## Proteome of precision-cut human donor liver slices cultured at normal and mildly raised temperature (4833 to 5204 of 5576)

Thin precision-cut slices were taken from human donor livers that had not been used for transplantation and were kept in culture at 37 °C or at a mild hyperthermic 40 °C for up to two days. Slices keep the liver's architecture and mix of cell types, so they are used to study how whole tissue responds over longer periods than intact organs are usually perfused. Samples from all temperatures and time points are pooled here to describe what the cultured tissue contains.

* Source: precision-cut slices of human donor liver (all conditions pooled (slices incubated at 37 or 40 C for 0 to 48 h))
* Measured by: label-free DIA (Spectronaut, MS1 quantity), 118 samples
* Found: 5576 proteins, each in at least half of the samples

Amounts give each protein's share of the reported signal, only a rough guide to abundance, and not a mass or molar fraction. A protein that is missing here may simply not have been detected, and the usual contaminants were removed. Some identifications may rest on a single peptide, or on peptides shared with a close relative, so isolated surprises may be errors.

| Rank | Gene name | Amount (ppm) | Found in |
| --- | --- | --- | --- |
| 4833 | FHOD1 | 4 | 115/118 |
| 4834 | PAQR9 | 4 | 105/118 |
| 4835 | IL33 | 4 | 105/118 |
| 4836 | ADO | 4 | 98/118 |
| 4837 | NHEJ1 | 4 | 117/118 |
| 4838 | CFHR4 | 4 | 86/118 |
| 4839 | CYP2S1 | 4 | 118/118 |
| 4840 | TIMP3 | 4 | 118/118 |
| 4841 | PTPRA | 3.9 | 116/118 |
| 4842 | RARRES2 | 3.9 | 113/118 |
| 4843 | MEPCE | 3.9 | 112/118 |
| 4844 | XPO4 | 3.9 | 118/118 |
| 4845 | GNL3 | 3.9 | 118/118 |
| 4846 | ZRANB2 | 3.9 | 118/118 |
| 4847 | CMTR1 | 3.9 | 115/118 |
| 4848 | MORF4L1 | 3.9 | 109/118 |
| 4849 | ARHGAP25 | 3.9 | 116/118 |
| 4850 | BCR | 3.9 | 112/118 |
| 4851 | KAT7 | 3.9 | 118/118 |
| 4852 | PLCB2 | 3.9 | 81/118 |
| 4853 | CASTOR2/CASTOR1 | 3.9 | 94/118 |
| 4854 | UBE4B | 3.9 | 118/118 |
| 4855 | WDR93 | 3.9 | 92/118 |
| 4856 | STAG1 | 3.9 | 82/118 |
| 4857 | MIEF1 | 3.9 | 76/118 |
| 4858 | ERCC2 | 3.9 | 105/118 |
| 4859 | PFKP | 3.9 | 117/118 |
| 4860 | PPP1R11 | 3.9 | 115/118 |
| 4861 | RCAN2 | 3.9 | 112/118 |
| 4862 | MALSU1 | 3.9 | 111/118 |
| 4863 | STS | 3.9 | 108/118 |
| 4864 | NAT10 | 3.8 | 118/118 |
| 4865 | RGL1 | 3.8 | 71/118 |
| 4866 | RAVER1 | 3.8 | 118/118 |
| 4867 | BAD | 3.8 | 115/118 |
| 4868 | OXR1 | 3.8 | 117/118 |
| 4869 | TANGO2 | 3.8 | 118/118 |
| 4870 | RPF1 | 3.8 | 96/118 |
| 4871 | TMEM115 | 3.8 | 88/118 |
| 4872 | SNX18 | 3.8 | 118/118 |
| 4873 | PRODH | 3.8 | 104/118 |
| 4874 | GNG7 | 3.8 | 113/118 |
| 4875 | CTNNA3 | 3.8 | 111/118 |
| 4876 | NFXL1 | 3.8 | 117/118 |
| 4877 | IL12A | 3.8 | 60/118 |
| 4878 | IFT46 | 3.8 | 79/118 |
| 4879 | DFFA | 3.8 | 68/118 |
| 4880 | SLC35C2 | 3.8 | 100/118 |
| 4881 | IPO8 | 3.8 | 117/118 |
| 4882 | RPL7L1 | 3.8 | 110/118 |
| 4883 | BRD4/BRD2 | 3.7 | 105/118 |
| 4884 | BRPF1 | 3.7 | 99/118 |
| 4885 | TXNDC9 | 3.7 | 117/118 |
| 4886 | SNX8 | 3.7 | 117/118 |
| 4887 | TRIR | 3.7 | 118/118 |
| 4888 | DDX50 | 3.7 | 117/118 |
| 4889 | ANKH | 3.7 | 113/118 |
| 4890 | EPCAM | 3.7 | 71/118 |
| 4891 | SH3BP1 | 3.7 | 118/118 |
| 4892 | PCBD2 | 3.7 | 108/118 |
| 4893 | MPHOSPH8 | 3.7 | 102/118 |
| 4894 | BIRC6 | 3.7 | 118/118 |
| 4895 | LPIN1 | 3.7 | 114/118 |
| 4896 | SUGP2 | 3.7 | 118/118 |
| 4897 | TBC1D10A | 3.7 | 118/118 |
| 4898 | PAXBP1 | 3.7 | 89/118 |
| 4899 | COIL | 3.7 | 116/118 |
| 4900 | KMT2B | 3.7 | 71/118 |
| 4901 | EZH1 | 3.7 | 76/118 |
| 4902 | GTF3C4 | 3.7 | 117/118 |
| 4903 | LRRC8D | 3.7 | 77/118 |
| 4904 | MTMR14 | 3.6 | 114/118 |
| 4905 | MT1E | 3.6 | 115/118 |
| 4906 | IGFALS | 3.6 | 115/118 |
| 4907 | TGFB1I1 | 3.6 | 112/118 |
| 4908 | ULK3 | 3.6 | 105/118 |
| 4909 | ARSF | 3.6 | 68/118 |
| 4910 | MFAP1 | 3.6 | 117/118 |
| 4911 | STX2 | 3.6 | 105/118 |
| 4912 | RWDD2B | 3.6 | 94/118 |
| 4913 | COA7 | 3.6 | 63/118 |
| 4914 | TDRD12 | 3.6 | 107/118 |
| 4915 | TTC7B | 3.6 | 85/118 |
| 4916 | EIF4H | 3.6 | 112/118 |
| 4917 | METTL3 | 3.6 | 116/118 |
| 4918 | MMP8 | 3.6 | 79/118 |
| 4919 | WDR37 | 3.6 | 118/118 |
| 4920 | CNPPD1 | 3.6 | 80/118 |
| 4921 | POTEE | 3.5 | 118/118 |
| 4922 | DENND1A | 3.5 | 61/118 |
| 4923 | HIRA | 3.5 | 113/118 |
| 4924 | WDR55 | 3.5 | 113/118 |
| 4925 | KCNA4 | 3.5 | 76/118 |
| 4926 | CDC73 | 3.5 | 100/118 |
| 4927 | ARHGAP18 | 3.5 | 110/118 |
| 4928 | NOB1 | 3.5 | 104/118 |
| 4929 | FBXO38 | 3.5 | 118/118 |
| 4930 | SMOC1 | 3.5 | 93/118 |
| 4931 | NMRK1 | 3.5 | 107/118 |
| 4932 | GIMAP7 | 3.5 | 99/118 |
| 4933 | OR6P1 | 3.5 | 85/118 |
| 4934 | LSM7 | 3.5 | 86/118 |
| 4935 | PEAK1 | 3.5 | 86/118 |
| 4936 | TOPAZ1 | 3.5 | 66/118 |
| 4937 | ARHGAP5 | 3.5 | 118/118 |
| 4938 | TERF2 | 3.5 | 118/118 |
| 4939 | CYFIP2 | 3.5 | 118/118 |
| 4940 | TAF4 | 3.5 | 118/118 |
| 4941 | ATG2A | 3.4 | 116/118 |
| 4942 | RASA2 | 3.4 | 93/118 |
| 4943 | GSK3A | 3.4 | 118/118 |
| 4944 | HMBS | 3.4 | 99/118 |
| 4945 | KLHL25 | 3.4 | 78/118 |
| 4946 | ATRNL1 | 3.4 | 100/118 |
| 4947 | FPGT | 3.4 | 117/118 |
| 4948 | PPP1R14B | 3.4 | 91/118 |
| 4949 | RIOK3 | 3.4 | 89/118 |
| 4950 | HLA-F | 3.4 | 85/118 |
| 4951 | PLA2G7 | 3.4 | 65/118 |
| 4952 | ALDH1A2 | 3.4 | 99/118 |
| 4953 | PRRC2A | 3.3 | 117/118 |
| 4954 | IRAK4 | 3.3 | 118/118 |
| 4955 | GTF3C5 | 3.3 | 112/118 |
| 4956 | ABCG2 | 3.3 | 116/118 |
| 4957 | SGF29 | 3.3 | 98/118 |
| 4958 | GPKOW | 3.3 | 111/118 |
| 4959 | CANT1 | 3.3 | 99/118 |
| 4960 | CWC15 | 3.3 | 111/118 |
| 4961 | MICU2 | 3.3 | 83/118 |
| 4962 | MRPL40 | 3.3 | 102/118 |
| 4963 | MTA3 | 3.3 | 108/118 |
| 4964 | NASP | 3.3 | 118/118 |
| 4965 | TRAPPC8 | 3.3 | 118/118 |
| 4966 | SLC9A9 | 3.3 | 75/118 |
| 4967 | VPS33A | 3.3 | 118/118 |
| 4968 | IVNS1ABP | 3.3 | 107/118 |
| 4969 | PPP1R18 | 3.3 | 109/118 |
| 4970 | MMRN1 | 3.3 | 117/118 |
| 4971 | UCK1 | 3.3 | 108/118 |
| 4972 | TOM1L2 | 3.2 | 98/118 |
| 4973 | AATF | 3.2 | 116/118 |
| 4974 | SLC40A1 | 3.2 | 109/118 |
| 4975 | ELN | 3.2 | 78/118 |
| 4976 | PLEKHM2 | 3.2 | 105/118 |
| 4977 | OGFOD2 | 3.2 | 105/118 |
| 4978 | FADD | 3.2 | 116/118 |
| 4979 | MINDY2 | 3.2 | 112/118 |
| 4980 | ABCG8 | 3.2 | 105/118 |
| 4981 | DIP2A | 3.2 | 117/118 |
| 4982 | CASP8AP2 | 3.2 | 81/118 |
| 4983 | NELFB | 3.2 | 118/118 |
| 4984 | CLEC1B | 3.2 | 104/118 |
| 4985 | PLIN5 | 3.2 | 104/118 |
| 4986 | SPTB | 3.2 | 118/118 |
| 4987 | DDB2 | 3.2 | 90/118 |
| 4988 | CNOT6L/CNOT6 | 3.2 | 70/118 |
| 4989 | MTSS1 | 3.2 | 110/118 |
| 4990 | TUBGCP4 | 3.2 | 114/118 |
| 4991 | DHX16 | 3.2 | 118/118 |
| 4992 | F13A1 | 3.2 | 86/118 |
| 4993 | NOM1 | 3.1 | 103/118 |
| 4994 | MLXIPL | 3.1 | 102/118 |
| 4995 | SCGN | 3.1 | 97/118 |
| 4996 | LARP1B | 3.1 | 116/118 |
| 4997 | RFNG | 3.1 | 88/118 |
| 4998 | SEMA4G | 3.1 | 104/118 |
| 4999 | YAP1 | 3.1 | 108/118 |
| 5000 | CPEB2 | 3.1 | 108/118 |
| 5001 | CLCN5 | 3.1 | 118/118 |
| 5002 | TEX2 | 3.1 | 91/118 |
| 5003 | WIPI1 | 3.1 | 99/118 |
| 5004 | VPS39 | 3.1 | 117/118 |
| 5005 | NBEAL1 | 3.1 | 117/118 |
| 5006 | HERC6 | 3.1 | 116/118 |
| 5007 | PAFAH1B3 | 3.1 | 95/118 |
| 5008 | XPO6 | 3.1 | 107/118 |
| 5009 | WDR41 | 3.1 | 73/118 |
| 5010 | NEURL2 | 3.1 | 68/118 |
| 5011 | SPTA1 | 3 | 118/118 |
| 5012 | ANKRD42 | 3 | 93/118 |
| 5013 | NPR1 | 3 | 72/118 |
| 5014 | CCT6B | 3 | 118/118 |
| 5015 | LEO1 | 3 | 61/118 |
| 5016 | CSTF2 | 3 | 115/118 |
| 5017 | AACS | 3 | 71/118 |
| 5018 | CHST14 | 3 | 115/118 |
| 5019 | EXOC3L2 | 3 | 93/118 |
| 5020 | VCAN | 2.9 | 98/118 |
| 5021 | GATB | 2.9 | 81/118 |
| 5022 | SRCIN1 | 2.9 | 117/118 |
| 5023 | LMCD1 | 2.9 | 112/118 |
| 5024 | MFGE8 | 2.9 | 83/118 |
| 5025 | PPP1R12A | 2.9 | 118/118 |
| 5026 | NUDT8 | 2.9 | 102/118 |
| 5027 | CBLB | 2.9 | 108/118 |
| 5028 | CLEC16A | 2.9 | 110/118 |
| 5029 | HERC1 | 2.9 | 118/118 |
| 5030 | PIEZO1 | 2.9 | 117/118 |
| 5031 | FMNL2 | 2.9 | 103/118 |
| 5032 | SLC50A1 | 2.9 | 116/118 |
| 5033 | COMMD9 | 2.9 | 115/118 |
| 5034 | PFDN6 | 2.9 | 71/118 |
| 5035 | GDAP1 | 2.9 | 90/118 |
| 5036 | SLC35A2 | 2.9 | 83/118 |
| 5037 | ZDHHC17 | 2.9 | 92/118 |
| 5038 | SLC16A10 | 2.9 | 86/118 |
| 5039 | SETD7 | 2.9 | 115/118 |
| 5040 | GPX3 | 2.9 | 86/118 |
| 5041 | NOL10 | 2.9 | 115/118 |
| 5042 | TMEM134 | 2.8 | 111/118 |
| 5043 | INTS1 | 2.8 | 118/118 |
| 5044 | MTR | 2.8 | 117/118 |
| 5045 | GTF3C1 | 2.8 | 105/118 |
| 5046 | NEK6 | 2.8 | 76/118 |
| 5047 | DOCK9 | 2.8 | 118/118 |
| 5048 | ATP13A3 | 2.8 | 118/118 |
| 5049 | FRYL | 2.8 | 96/118 |
| 5050 | SYT9 | 2.8 | 86/118 |
| 5051 | OASL | 2.8 | 104/118 |
| 5052 | DSC2 | 2.8 | 102/118 |
| 5053 | PDLIM3 | 2.8 | 67/118 |
| 5054 | PIK3CB | 2.8 | 109/118 |
| 5055 | HEATR5B | 2.8 | 117/118 |
| 5056 | VILL | 2.8 | 86/118 |
| 5057 | EHBP1 | 2.8 | 113/118 |
| 5058 | CNOT9 | 2.8 | 62/118 |
| 5059 | MPHOSPH10 | 2.8 | 111/118 |
| 5060 | PLA2G10 | 2.8 | 94/118 |
| 5061 | GRAMD1B | 2.8 | 72/118 |
| 5062 | TAF15 | 2.8 | 90/118 |
| 5063 | UBAC2 | 2.8 | 83/118 |
| 5064 | ITGA4 | 2.8 | 115/118 |
| 5065 | SLC20A2 | 2.8 | 114/118 |
| 5066 | FBLN5 | 2.8 | 107/118 |
| 5067 | CHUK | 2.8 | 85/118 |
| 5068 | SRRM1 | 2.7 | 117/118 |
| 5069 | MINK1 | 2.7 | 115/118 |
| 5070 | PARD3 | 2.7 | 103/118 |
| 5071 | RNF123 | 2.7 | 118/118 |
| 5072 | MARCKSL1 | 2.7 | 73/118 |
| 5073 | RIOX1 | 2.7 | 113/118 |
| 5074 | GNPTAB | 2.7 | 102/118 |
| 5075 | WDR24 | 2.7 | 118/118 |
| 5076 | TRMT1 | 2.7 | 109/118 |
| 5077 | EXOC6 | 2.7 | 118/118 |
| 5078 | SLC2A13 | 2.7 | 115/118 |
| 5079 | LUZP1 | 2.7 | 107/118 |
| 5080 | DBN1 | 2.7 | 117/118 |
| 5081 | ZNF638 | 2.7 | 85/118 |
| 5082 | ASPSCR1 | 2.7 | 118/118 |
| 5083 | GEMIN4 | 2.7 | 117/118 |
| 5084 | RBM17 | 2.7 | 81/118 |
| 5085 | RASAL3 | 2.7 | 99/118 |
| 5086 | PDK4 | 2.7 | 91/118 |
| 5087 | FIP1L1 | 2.7 | 66/118 |
| 5088 | MRC2 | 2.6 | 118/118 |
| 5089 | NPC1L1 | 2.6 | 89/118 |
| 5090 | JPT2 | 2.6 | 95/118 |
| 5091 | YTHDC2 | 2.6 | 117/118 |
| 5092 | LRRIQ1 | 2.6 | 104/118 |
| 5093 | SRBD1 | 2.6 | 110/118 |
| 5094 | TMEM94 | 2.6 | 78/118 |
| 5095 | OR51G1 | 2.6 | 104/118 |
| 5096 | ATP11A | 2.6 | 117/118 |
| 5097 | TCF25 | 2.5 | 115/118 |
| 5098 | ALOX5 | 2.5 | 93/118 |
| 5099 | TTC17 | 2.5 | 118/118 |
| 5100 | AFAP1L1 | 2.5 | 94/118 |
| 5101 | RND3 | 2.5 | 73/118 |
| 5102 | WDR7 | 2.5 | 118/118 |
| 5103 | SCAF4 | 2.5 | 116/118 |
| 5104 | XAB2 | 2.5 | 114/118 |
| 5105 | GTF2H4 | 2.5 | 116/118 |
| 5106 | DUS3L | 2.5 | 95/118 |
| 5107 | TRAPPC2L | 2.5 | 116/118 |
| 5108 | RPUSD2 | 2.5 | 114/118 |
| 5109 | RPP40 | 2.5 | 105/118 |
| 5110 | FAM241A | 2.5 | 102/118 |
| 5111 | GLCE | 2.5 | 71/118 |
| 5112 | ACAP2 | 2.5 | 114/118 |
| 5113 | SGTA | 2.5 | 116/118 |
| 5114 | H1-10 | 2.5 | 86/118 |
| 5115 | TPCN1 | 2.5 | 102/118 |
| 5116 | PALM | 2.4 | 104/118 |
| 5117 | DHPS | 2.4 | 102/118 |
| 5118 | GIT1 | 2.4 | 115/118 |
| 5119 | SRSF10 | 2.4 | 79/118 |
| 5120 | PQBP1 | 2.4 | 108/118 |
| 5121 | IDUA | 2.4 | 107/118 |
| 5122 | PRAMEF4/PRAMEF11/PRAMEF15/… | 2.4 | 105/118 |
| 5123 | TRAF1 | 2.4 | 78/118 |
| 5124 | HEATR5A | 2.4 | 116/118 |
| 5125 | SYMPK | 2.4 | 118/118 |
| 5126 | UAP1L1 | 2.4 | 114/118 |
| 5127 | ATG13 | 2.4 | 102/118 |
| 5128 | MORC2 | 2.4 | 118/118 |
| 5129 | ZC3H7B | 2.4 | 95/118 |
| 5130 | BLOC1S1 | 2.4 | 79/118 |
| 5131 | TELO2 | 2.4 | 105/118 |
| 5132 | PLEKHA5 | 2.4 | 107/118 |
| 5133 | PTBP2 | 2.4 | 117/118 |
| 5134 | RMND5A | 2.4 | 118/118 |
| 5135 | BMS1 | 2.3 | 116/118 |
| 5136 | TCOF1 | 2.3 | 114/118 |
| 5137 | TGFB2 | 2.3 | 99/118 |
| 5138 | NAA25 | 2.3 | 116/118 |
| 5139 | UBXN8 | 2.3 | 90/118 |
| 5140 | SLC2A4 | 2.3 | 113/118 |
| 5141 | ORC4 | 2.3 | 102/118 |
| 5142 | ADRA2B | 2.3 | 113/118 |
| 5143 | IRF6 | 2.3 | 96/118 |
| 5144 | TRMT112 | 2.3 | 91/118 |
| 5145 | MGRN1 | 2.3 | 118/118 |
| 5146 | TMEM128 | 2.3 | 105/118 |
| 5147 | NAA30 | 2.3 | 87/118 |
| 5148 | RPP38 | 2.3 | 102/118 |
| 5149 | TLN2 | 2.3 | 118/118 |
| 5150 | ADAMTS17 | 2.3 | 100/118 |
| 5151 | KHDRBS3 | 2.2 | 99/118 |
| 5152 | PIK3C3 | 2.2 | 118/118 |
| 5153 | RNF121 | 2.2 | 113/118 |
| 5154 | HMGN2 | 2.2 | 96/118 |
| 5155 | EPX | 2.2 | 86/118 |
| 5156 | TLCD1 | 2.2 | 87/118 |
| 5157 | TMEM164 | 2.2 | 88/118 |
| 5158 | SPP2 | 2.2 | 89/118 |
| 5159 | HERPUD1 | 2.2 | 94/118 |
| 5160 | CD84 | 2.2 | 97/118 |
| 5161 | INPP5A | 2.2 | 91/118 |
| 5162 | TEX15 | 2.2 | 97/118 |
| 5163 | ATP2A3 | 2.2 | 108/118 |
| 5164 | CALCOCO2 | 2.2 | 117/118 |
| 5165 | PTP4A2 | 2.2 | 91/118 |
| 5166 | KIF15 | 2.2 | 97/118 |
| 5167 | GMFG | 2.2 | 99/118 |
| 5168 | STK10 | 2.2 | 86/118 |
| 5169 | MAGI3 | 2.2 | 100/118 |
| 5170 | EPPK1 | 2.2 | 117/118 |
| 5171 | HELZ2 | 2.2 | 117/118 |
| 5172 | PANK1 | 2.2 | 103/118 |
| 5173 | DHRS9 | 2.1 | 79/118 |
| 5174 | WDR74 | 2.1 | 118/118 |
| 5175 | UTP14A | 2.1 | 88/118 |
| 5176 | LSM3 | 2.1 | 91/118 |
| 5177 | DUT | 2.1 | 103/118 |
| 5178 | MORF4L2 | 2.1 | 110/118 |
| 5179 | PIGS | 2.1 | 113/118 |
| 5180 | FHIT | 2.1 | 80/118 |
| 5181 | TMA16 | 2.1 | 89/118 |
| 5182 | LPXN | 2.1 | 95/118 |
| 5183 | RHBDF2 | 2.1 | 113/118 |
| 5184 | ARHGEF28 | 2.1 | 109/118 |
| 5185 | DCUN1D3 | 2.1 | 111/118 |
| 5186 | NGB | 2.1 | 103/118 |
| 5187 | MAP2K6 | 2.1 | 88/118 |
| 5188 | GGT7 | 2.1 | 89/118 |
| 5189 | YME1L1 | 2.1 | 95/118 |
| 5190 | ADAM9 | 2.1 | 105/118 |
| 5191 | MTG1 | 2.1 | 86/118 |
| 5192 | ENSA | 2.1 | 78/118 |
| 5193 | NAIP | 2.1 | 115/118 |
| 5194 | HEMGN | 2.1 | 80/118 |
| 5195 | TMEM86B | 2 | 103/118 |
| 5196 | F10 | 2 | 96/118 |
| 5197 | MIB1 | 2 | 95/118 |
| 5198 | TSR1 | 2 | 105/118 |
| 5199 | GDE1 | 2 | 109/118 |
| 5200 | NAA35 | 2 | 117/118 |
| 5201 | SMIM13 | 2 | 109/118 |
| 5202 | CSTF2T | 2 | 111/118 |
| 5203 | LSP1 | 2 | 100/118 |
| 5204 | SPOUT1 | 2 | 98/118 |